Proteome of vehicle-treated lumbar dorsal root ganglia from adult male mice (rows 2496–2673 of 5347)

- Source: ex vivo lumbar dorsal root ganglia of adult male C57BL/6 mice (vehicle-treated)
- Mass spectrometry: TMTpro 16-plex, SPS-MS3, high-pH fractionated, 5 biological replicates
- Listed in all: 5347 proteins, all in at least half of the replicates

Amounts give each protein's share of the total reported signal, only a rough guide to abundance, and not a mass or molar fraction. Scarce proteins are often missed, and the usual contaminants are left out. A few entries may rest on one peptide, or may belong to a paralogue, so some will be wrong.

{"Gene": "Slc23a2", "Description": "Solute carrier family 23 member 2", "Abundance (ppm)": 81}
{"Gene": "Pbxip1", "Description": "Pre-B-cell leukemia transcription factor-interacting protein 1", "Abundance (ppm)": 81}
{"Gene": "As3mt", "Description": "Arsenite methyltransferase", "Abundance (ppm)": 81}
{"Gene": "Bcas2", "Description": "Pre-mRNA-splicing factor SPF27", "Abundance (ppm)": 81}
{"Gene": "Sf1", "Description": "Splicing factor 1", "Abundance (ppm)": 81}
{"Gene": "Fkbp10", "Description": "Peptidyl-prolyl cis-trans isomerase FKBP10", "Abundance (ppm)": 81}
{"Gene": "Strn", "Description": "Striatin", "Abundance (ppm)": 81}
{"Gene": "Ccdc92", "Description": "Coiled-coil domain-containing protein 92", "Abundance (ppm)": 81}
{"Gene": "Napepld", "Description": "N-acyl-phosphatidylethanolamine-hydrolyzing phospholipase D", "Abundance (ppm)": 81}
{"Gene": "Top3b", "Description": "DNA topoisomerase 3-beta-1", "Abundance (ppm)": 81}
{"Gene": "Nde1", "Description": "Nuclear distribution protein nudE homolog 1", "Abundance (ppm)": 81}
{"Gene": "Ciapin1", "Description": "Anamorsin", "Abundance (ppm)": 81}
{"Gene": "Atp8a2", "Description": "Phospholipid-transporting ATPase IB", "Abundance (ppm)": 81}
{"Gene": "Hacl1", "Description": "2-hydroxyacyl-CoA lyase 1", "Abundance (ppm)": 81}
{"Gene": "Scyl2", "Description": "SCY1-like protein 2", "Abundance (ppm)": 81}
{"Gene": "Zranb2", "Description": "Zinc finger Ran-binding domain-containing protein 2", "Abundance (ppm)": 81}
{"Gene": "Usp10", "Description": "Ubiquitin carboxyl-terminal hydrolase 10", "Abundance (ppm)": 81}
{"Gene": "Dhrs7c", "Description": "Dehydrogenase/reductase SDR family member 7C", "Abundance (ppm)": 81}
{"Gene": "Clstn1", "Description": "Calsyntenin-1", "Abundance (ppm)": 81}
{"Gene": "Ppp1r9b", "Description": "Neurabin-2", "Abundance (ppm)": 80}
{"Gene": "Uchl3", "Description": "Ubiquitin carboxyl-terminal hydrolase isozyme L3", "Abundance (ppm)": 80}
{"Gene": "Acin1", "Description": "Apoptotic chromatin condensation inducer in the nucleus", "Abundance (ppm)": 80}
{"Gene": "RtcA", "Description": "RNA 3'-terminal phosphate cyclase", "Abundance (ppm)": 80}
{"Gene": "Ezr", "Description": "Ezrin", "Abundance (ppm)": 80}
{"Gene": "Kdsr", "Description": "3-ketodihydrosphingosine reductase", "Abundance (ppm)": 80}
{"Gene": "H2-K1", "Description": "H-2 class I histocompatibility antigen, K-B alpha chain", "Abundance (ppm)": 80}
{"Gene": "Gng3", "Description": "Guanine nucleotide-binding protein G(I)/G(S)/G(O) subunit gamma-3", "Abundance (ppm)": 80}
{"Gene": "Zpr1", "Description": "Zinc finger protein ZPR1", "Abundance (ppm)": 80}
{"Gene": "Ppih", "Description": "Peptidyl-prolyl cis-trans isomerase H", "Abundance (ppm)": 80}
{"Gene": "Htatip2", "Description": "Protein HTATIP2", "Abundance (ppm)": 80}
{"Gene": "Mrps28", "Description": "Small ribosomal subunit protein bS1m", "Abundance (ppm)": 80}
{"Gene": "Pacs1", "Description": "Phosphofurin acidic cluster sorting protein 1", "Abundance (ppm)": 80}
{"Gene": "Snap23", "Description": "Synaptosomal-associated protein 23", "Abundance (ppm)": 79}
{"Gene": "Raly", "Description": "RNA-binding protein Raly", "Abundance (ppm)": 79}
{"Gene": "Vps52", "Description": "Vacuolar protein sorting-associated protein 52 homolog", "Abundance (ppm)": 79}
{"Gene": "Elavl1", "Description": "ELAV-like protein 1", "Abundance (ppm)": 79}
{"Gene": "Stx7", "Description": "Syntaxin-7", "Abundance (ppm)": 79}
{"Gene": "Pofut2", "Description": "GDP-fucose protein O-fucosyltransferase 2", "Abundance (ppm)": 79}
{"Gene": "Uqcr10", "Description": "Cytochrome b-c1 complex subunit 9", "Abundance (ppm)": 79}
{"Gene": "Serpinc1", "Description": "Antithrombin-III", "Abundance (ppm)": 79}
{"Gene": "Nit1", "Description": "Deaminated glutathione amidase", "Abundance (ppm)": 79}
{"Gene": "Psmb7", "Description": "Proteasome subunit beta type-7", "Abundance (ppm)": 79}
{"Gene": "Zdhhc17", "Description": "Palmitoyltransferase ZDHHC17", "Abundance (ppm)": 79}
{"Gene": "Rbm26", "Description": "RNA-binding protein 26", "Abundance (ppm)": 79}
{"Gene": "Snu13", "Description": "NHP2-like protein 1", "Abundance (ppm)": 79}
{"Gene": "Scamp5", "Description": "Secretory carrier-associated membrane protein 5", "Abundance (ppm)": 79}
{"Gene": "Afap1l2", "Description": "Actin filament-associated protein 1-like 2", "Abundance (ppm)": 79}
{"Gene": "Dhrs4", "Description": "Dehydrogenase/reductase SDR family member 4", "Abundance (ppm)": 79}
{"Gene": "Hnrnpdl", "Description": "Heterogeneous nuclear ribonucleoprotein D-like", "Abundance (ppm)": 79}
{"Gene": "Emc3", "Description": "ER membrane protein complex subunit 3", "Abundance (ppm)": 79}
{"Gene": "Cdc37l1", "Description": "Hsp90 co-chaperone Cdc37-like 1", "Abundance (ppm)": 78}
{"Gene": "Rigi", "Description": "Antiviral innate immune response receptor RIG-I", "Abundance (ppm)": 78}
{"Gene": "Rimkla", "Description": "N-acetylaspartylglutamate synthase A", "Abundance (ppm)": 78}
{"Gene": "Map1s", "Description": "Microtubule-associated protein 1S", "Abundance (ppm)": 78}
{"Gene": "Itsn2", "Description": "Intersectin-2", "Abundance (ppm)": 78}
{"Gene": "Abraxas2", "Description": "BRISC complex subunit Abraxas 2", "Abundance (ppm)": 78}
{"Gene": "Uap1l1", "Description": "UDP-N-acetylhexosamine pyrophosphorylase-like protein 1", "Abundance (ppm)": 78}
{"Gene": "Ptges2", "Description": "Prostaglandin E synthase 2", "Abundance (ppm)": 78}
{"Gene": "Bst2", "Description": "Bone marrow stromal antigen 2", "Abundance (ppm)": 78}
{"Gene": "Trmt10c", "Description": "tRNA methyltransferase 10 homolog C", "Abundance (ppm)": 78}
{"Gene": "Nt5e", "Description": "5'-nucleotidase", "Abundance (ppm)": 78}
{"Gene": "Pla2g7", "Description": "Platelet-activating factor acetylhydrolase", "Abundance (ppm)": 78}
{"Gene": "Armc10", "Description": "Armadillo repeat-containing protein 10", "Abundance (ppm)": 78}
{"Gene": "Gba1", "Description": "Lysosomal acid glucosylceramidase", "Abundance (ppm)": 78}
{"Gene": "Cfap20", "Description": "Cilia- and flagella-associated protein 20", "Abundance (ppm)": 78}
{"Gene": "Gga3", "Description": "ADP-ribosylation factor-binding protein GGA3", "Abundance (ppm)": 78}
{"Gene": "Hdac1", "Description": "Histone deacetylase 1", "Abundance (ppm)": 78}
{"Gene": "Rapgef4", "Description": "Rap guanine nucleotide exchange factor 4", "Abundance (ppm)": 78}
{"Gene": "Erbin", "Description": "Erbin", "Abundance (ppm)": 77}
{"Gene": "Reck", "Description": "Reversion-inducing cysteine-rich protein with Kazal motifs", "Abundance (ppm)": 77}
{"Gene": "Calb1", "Description": "Calbindin", "Abundance (ppm)": 77}
{"Gene": "Daam1", "Description": "Disheveled-associated activator of morphogenesis 1", "Abundance (ppm)": 77}
{"Gene": "Cept1", "Description": "Choline/ethanolaminephosphotransferase 1", "Abundance (ppm)": 77}
{"Gene": "Ythdf1", "Description": "YTH domain-containing family protein 1", "Abundance (ppm)": 77}
{"Gene": "Lars2", "Description": "Probable leucine--tRNA ligase, mitochondrial", "Abundance (ppm)": 77}
{"Gene": "Rps21", "Description": "Small ribosomal subunit protein eS21", "Abundance (ppm)": 77}
{"Gene": "Atp2a3", "Description": "Sarcoplasmic/endoplasmic reticulum calcium ATPase 3", "Abundance (ppm)": 77}
{"Gene": "Gstz1", "Description": "Maleylacetoacetate isomerase", "Abundance (ppm)": 77}
{"Gene": "Psmb4", "Description": "Proteasome subunit beta type-4", "Abundance (ppm)": 77}
{"Gene": "Anxa3", "Description": "Annexin A3", "Abundance (ppm)": 77}
{"Gene": "Cenpv", "Description": "Centromere protein V", "Abundance (ppm)": 77}
{"Gene": "Col1a1", "Description": "Collagen alpha-1(I) chain", "Abundance (ppm)": 77}
{"Gene": "Gns", "Description": "N-acetylglucosamine-6-sulfatase", "Abundance (ppm)": 77}
{"Gene": "Them5", "Description": "Acyl-coenzyme A thioesterase THEM5", "Abundance (ppm)": 77}
{"Gene": "Asrgl1", "Description": "Isoaspartyl peptidase/L-asparaginase", "Abundance (ppm)": 77}
{"Gene": "Usp19", "Description": "Ubiquitin carboxyl-terminal hydrolase 19", "Abundance (ppm)": 77}
{"Gene": "Dpp7", "Description": "Dipeptidyl peptidase 2", "Abundance (ppm)": 76}
{"Gene": "Rock1", "Description": "Rho-associated protein kinase 1", "Abundance (ppm)": 76}
{"Gene": "Pxn", "Description": "Paxillin", "Abundance (ppm)": 76}
{"Gene": "Llgl1", "Description": "Lethal(2) giant larvae protein homolog 1", "Abundance (ppm)": 76}
{"Gene": "Trappc2l", "Description": "Trafficking protein particle complex subunit 2-like protein", "Abundance (ppm)": 76}
{"Gene": "Clcc1", "Description": "Chloride channel CLIC-like protein 1", "Abundance (ppm)": 76}
{"Gene": "Nhlrc2", "Description": "NHL repeat-containing protein 2", "Abundance (ppm)": 76}
{"Gene": "Ndufs5", "Description": "NADH dehydrogenase [ubiquinone] iron-sulfur protein 5", "Abundance (ppm)": 76}
{"Gene": "Dgke", "Description": "Diacylglycerol kinase epsilon", "Abundance (ppm)": 76}
{"Gene": "Dhx57", "Description": "Putative ATP-dependent RNA helicase DHX57", "Abundance (ppm)": 76}
{"Gene": "Prkab2", "Description": "5'-AMP-activated protein kinase subunit beta-2", "Abundance (ppm)": 76}
{"Gene": "Eif4b", "Description": "Eukaryotic translation initiation factor 4B", "Abundance (ppm)": 76}
{"Gene": "Chchd6", "Description": "MICOS complex subunit Mic25", "Abundance (ppm)": 76}
{"Gene": "Rgs10", "Description": "Regulator of G-protein signaling 10", "Abundance (ppm)": 75}
{"Gene": "Gla", "Description": "Alpha-galactosidase A", "Abundance (ppm)": 75}
{"Gene": "Coro2b", "Description": "Coronin-2B", "Abundance (ppm)": 75}
{"Gene": "Kazn", "Description": "Kazrin", "Abundance (ppm)": 75}
{"Gene": "Acyp1", "Description": "Acylphosphatase-1", "Abundance (ppm)": 75}
{"Gene": "Apip", "Description": "Methylthioribulose-1-phosphate dehydratase", "Abundance (ppm)": 75}
{"Gene": "Lsm12", "Description": "Protein LSM12", "Abundance (ppm)": 75}
{"Gene": "Selenbp1", "Description": "Methanethiol oxidase", "Abundance (ppm)": 75}
{"Gene": "Copz1", "Description": "Coatomer subunit zeta-1", "Abundance (ppm)": 75}
{"Gene": "Ndufb3", "Description": "NADH dehydrogenase [ubiquinone] 1 beta subcomplex subunit 3", "Abundance (ppm)": 75}
{"Gene": "Syt11", "Description": "Synaptotagmin-11", "Abundance (ppm)": 75}
{"Gene": "Cog7", "Description": "Conserved oligomeric Golgi complex subunit 7", "Abundance (ppm)": 75}
{"Gene": "Lin7a", "Description": "Protein lin-7 homolog A", "Abundance (ppm)": 75}
{"Gene": "Camk2a", "Description": "Calcium/calmodulin-dependent protein kinase type II subunit alpha", "Abundance (ppm)": 75}
{"Gene": "Dis3l2", "Description": "DIS3-like exonuclease 2", "Abundance (ppm)": 75}
{"Gene": "Lrrfip1", "Description": "Leucine-rich repeat flightless-interacting protein 1", "Abundance (ppm)": 75}
{"Gene": "Gnpda1", "Description": "Glucosamine-6-phosphate deaminase 1", "Abundance (ppm)": 75}
{"Gene": "Crkl", "Description": "Crk-like protein", "Abundance (ppm)": 75}
{"Gene": "Dpy19l1", "Description": "Protein C-mannosyl-transferase DPY19L1", "Abundance (ppm)": 74}
{"Gene": "Gja1", "Description": "Gap junction alpha-1 protein", "Abundance (ppm)": 74}
{"Gene": "Rad23b", "Description": "UV excision repair protein RAD23 homolog B", "Abundance (ppm)": 74}
{"Gene": "Mycbp2", "Description": "E3 ubiquitin-protein ligase MYCBP2", "Abundance (ppm)": 74}
{"Gene": "Efemp1", "Description": "EGF-containing fibulin-like extracellular matrix protein 1", "Abundance (ppm)": 74}
{"Gene": "Abcb10", "Description": "ATP-binding cassette sub-family B member 10, mitochondrial", "Abundance (ppm)": 74}
{"Gene": "Tsnax", "Description": "Translin-associated protein X", "Abundance (ppm)": 74}
{"Gene": "Hspa14", "Description": "Heat shock 70 kDa protein 14", "Abundance (ppm)": 74}
{"Gene": "Rab23", "Description": "Ras-related protein Rab-23", "Abundance (ppm)": 74}
{"Gene": "Hp", "Description": "Haptoglobin", "Abundance (ppm)": 74}
{"Gene": "Suox", "Description": "Sulfite oxidase, mitochondrial", "Abundance (ppm)": 74}
{"Gene": "Slc25a33", "Description": "Solute carrier family 25 member 33", "Abundance (ppm)": 74}
{"Gene": "Pds5a", "Description": "Sister chromatid cohesion protein PDS5 homolog A", "Abundance (ppm)": 74}
{"Gene": "Mob4", "Description": "MOB-like protein phocein", "Abundance (ppm)": 73}
{"Gene": "Borcs6", "Description": "BLOC-1-related complex subunit 6", "Abundance (ppm)": 73}
{"Gene": "Gimap4", "Description": "GTPase IMAP family member 4", "Abundance (ppm)": 73}
{"Gene": "Eefsec", "Description": "Selenocysteine-specific elongation factor", "Abundance (ppm)": 73}
{"Gene": "Apoa4", "Description": "Apolipoprotein A-IV", "Abundance (ppm)": 73}
{"Gene": "Fgf12", "Description": "Fibroblast growth factor 12", "Abundance (ppm)": 73}
{"Gene": "Kctd12", "Description": "BTB/POZ domain-containing protein KCTD12", "Abundance (ppm)": 73}
{"Gene": "Tsfm", "Description": "Elongation factor Ts, mitochondrial", "Abundance (ppm)": 73}
{"Gene": "S100a6", "Description": "Protein S100-A6", "Abundance (ppm)": 73}
{"Gene": "Dhrs7", "Description": "Dehydrogenase/reductase SDR family member 7", "Abundance (ppm)": 73}
{"Gene": "Fxn", "Description": "Frataxin, mitochondrial", "Abundance (ppm)": 73}
{"Gene": "Rab24", "Description": "Ras-related protein Rab-24", "Abundance (ppm)": 73}
{"Gene": "Mrpl27", "Description": "Large ribosomal subunit protein bL27m", "Abundance (ppm)": 73}
{"Gene": "Ube4a", "Description": "Ubiquitin conjugation factor E4 A", "Abundance (ppm)": 73}
{"Gene": "Tmem33", "Description": "Transmembrane protein 33", "Abundance (ppm)": 73}
{"Gene": "Plch1", "Description": "1-phosphatidylinositol 4,5-bisphosphate phosphodiesterase eta-1", "Abundance (ppm)": 73}
{"Gene": "Mpc1", "Description": "Mitochondrial pyruvate carrier 1", "Abundance (ppm)": 73}
{"Gene": "Arid1a", "Description": "AT-rich interactive domain-containing protein 1A", "Abundance (ppm)": 73}
{"Gene": "Poldip2", "Description": "Polymerase delta-interacting protein 2", "Abundance (ppm)": 72}
{"Gene": "Fbl", "Description": "rRNA 2'-O-methyltransferase fibrillarin", "Abundance (ppm)": 72}
{"Gene": "F2", "Description": "Prothrombin", "Abundance (ppm)": 72}
{"Gene": "Psmb6", "Description": "Proteasome subunit beta type-6", "Abundance (ppm)": 72}
{"Gene": "Myl12b", "Description": "Myosin regulatory light chain 12B", "Abundance (ppm)": 72}
{"Gene": "Ssrp1", "Description": "FACT complex subunit SSRP1", "Abundance (ppm)": 72}
{"Gene": "Chchd2", "Description": "Coiled-coil-helix-coiled-coil-helix domain-containing protein 2", "Abundance (ppm)": 72}
{"Gene": "Prkcb", "Description": "Protein kinase C beta type", "Abundance (ppm)": 72}
{"Gene": "Bcat1", "Description": "Branched-chain-amino-acid aminotransferase, cytosolic", "Abundance (ppm)": 72}
{"Gene": "Dlg4", "Description": "Disks large homolog 4", "Abundance (ppm)": 72}
{"Gene": "Mrps26", "Description": "Small ribosomal subunit protein mS26", "Abundance (ppm)": 72}
{"Gene": "Cnn1", "Description": "Calponin-1", "Abundance (ppm)": 72}
{"Gene": "Itgam", "Description": "Integrin alpha-M", "Abundance (ppm)": 72}
{"Gene": "Psme2", "Description": "Proteasome activator complex subunit 2", "Abundance (ppm)": 72}
{"Gene": "Creld2", "Description": "Protein disulfide isomerase Creld2", "Abundance (ppm)": 72}
{"Gene": "Nudt3", "Description": "Diphosphoinositol polyphosphate phosphohydrolase 1", "Abundance (ppm)": 72}
{"Gene": "Mpc2", "Description": "Mitochondrial pyruvate carrier 2", "Abundance (ppm)": 72}
{"Gene": "Znf207", "Description": "BUB3-interacting and GLEBS motif-containing protein ZNF207", "Abundance (ppm)": 71}
{"Gene": "Pip4p1", "Description": "Type 1 phosphatidylinositol 4,5-bisphosphate 4-phosphatase", "Abundance (ppm)": 71}
{"Gene": "Mrpl41", "Description": "Large ribosomal subunit protein mL41", "Abundance (ppm)": 71}
{"Gene": "Stx2", "Description": "Syntaxin-2", "Abundance (ppm)": 71}
{"Gene": "Scamp2", "Description": "Secretory carrier-associated membrane protein 2", "Abundance (ppm)": 71}
{"Gene": "Fkbp1a", "Description": "Peptidyl-prolyl cis-trans isomerase FKBP1A", "Abundance (ppm)": 71}
{"Gene": "Lrrc8a", "Description": "Volume-regulated anion channel subunit LRRC8A", "Abundance (ppm)": 71}
{"Gene": "Scrib", "Description": "Protein scribble homolog", "Abundance (ppm)": 71}
{"Gene": "Anp32e", "Description": "Acidic leucine-rich nuclear phosphoprotein 32 family member E", "Abundance (ppm)": 71}
{"Gene": "Triap1", "Description": "TP53-regulated inhibitor of apoptosis 1", "Abundance (ppm)": 71}
{"Gene": "Cpsf7", "Description": "Cleavage and polyadenylation specificity factor subunit 7", "Abundance (ppm)": 71}
{"Gene": "Sms", "Description": "Spermine synthase", "Abundance (ppm)": 71}
{"Gene": "Pafah1b2", "Description": "Platelet-activating factor acetylhydrolase IB subunit alpha2", "Abundance (ppm)": 71}